## Nucleosome assembly protein 1-like 4 (I79_023761), Cricetulus griseus

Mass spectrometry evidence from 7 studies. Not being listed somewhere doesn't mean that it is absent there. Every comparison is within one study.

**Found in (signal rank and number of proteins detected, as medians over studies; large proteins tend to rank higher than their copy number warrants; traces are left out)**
* CHO-K1 cells — rank 580 of 3000 (5 studies, 120 to 1000)
* CHO cells — rank 640 of 1100 (1 study)
* CHO-K1GS cells — rank 1300 of 4700 (1 study)

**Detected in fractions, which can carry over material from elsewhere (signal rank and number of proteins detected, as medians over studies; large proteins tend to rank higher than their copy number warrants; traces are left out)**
* CHO cells, subcellular fractions pooled — rank 800 of 4600 (1 study)

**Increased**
* stationary phase (168 h) vs exponential growth phase (96 h) — non-antibody-producing CHO-K1GS cells grown in shake-flask culture — 1.5x (n=4)